Vti1a (LD27967p) in Drosophila melanogaster

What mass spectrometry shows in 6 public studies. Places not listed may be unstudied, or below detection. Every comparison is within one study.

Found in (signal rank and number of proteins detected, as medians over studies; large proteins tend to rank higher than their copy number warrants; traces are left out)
* larva | rank 3000 of 5000 (1 study)
* testis | rank 3400 of 5700 (1 study)
* head | rank 3500 of 5800 (2 studies, 3100 to 3800)
* prepupa | rank 4200 of 6900 (1 study)

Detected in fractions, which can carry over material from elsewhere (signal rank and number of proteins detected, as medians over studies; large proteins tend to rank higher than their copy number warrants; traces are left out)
* S2 cells, lipid droplets | rank 1100 of 4100 (1 study)

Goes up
* dissected guts of adult female Drosophila melanogaster; P. entomophila infection (16 h) vs uninfected: 3.4× (n=5)